## GTPase-activating Rap/Ran-GAP domain-like protein 3 (GARNL3), Homo sapiens [Q5VVW2]

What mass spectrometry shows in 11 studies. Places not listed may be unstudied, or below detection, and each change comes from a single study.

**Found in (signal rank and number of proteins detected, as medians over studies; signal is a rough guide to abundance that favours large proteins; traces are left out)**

HepaRG cells: no. 880 of 1800 (1 study)
heart: no. 1200 of 2000 (1 study)
HLE-B3 cells: no. 2000 of 4600 (1 study)
prefrontal cortex: no. 4100 of 8500 (1 study)

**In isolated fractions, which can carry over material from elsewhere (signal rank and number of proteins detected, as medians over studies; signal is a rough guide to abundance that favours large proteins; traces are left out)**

angular gyrus, sarkosyl-insoluble fraction: no. 1900 of 7500 (1 study)

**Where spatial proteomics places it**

mitochondrion: iNeurons

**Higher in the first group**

human hiPSC-derived Ngn2-induced neurons vs human hiPSCs; Ngn2-induced neurons (18 days) vs hiPSCs: 3.8-fold (n=2)
H9 human embryonic stem cells differentiating into induced neurons by NGN2 induction; day 2 vs day 0 of neuronal differentiation: 1.6-fold (n=2)
H9 human embryonic stem cells differentiating into induced neurons by NGN2 induction; day 4 vs day 0 of neuronal differentiation: 1.7-fold (n=2)
H9 human embryonic stem cells differentiating into induced neurons by NGN2 induction; day 6 vs day 0 of neuronal differentiation: 3.2-fold (n=2)
H9 human embryonic stem cells differentiating into induced neurons by NGN2 induction; day 8 vs day 0 of neuronal differentiation: 5.6-fold (n=2); this study has 2 more such comparisons

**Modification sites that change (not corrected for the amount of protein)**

S424 and/or S432 phosphorylation (Q5VVW2): human HEK293 cells; 14H SGK inhibitor vs DMSO, both with IGF1: 1.6-fold lower (n=3)
S426 phosphorylation (Q5VVW2): human BT-474 cells; 10% serum (10 min) vs untreated: 2.3-fold lower (n=4)
S432 phosphorylation (Q5VVW2): human PANC-1 pancreatic carcinoma cells; vvDD-IL2 vaccinia virus infection vs mock: 1.8-fold lower (n=4)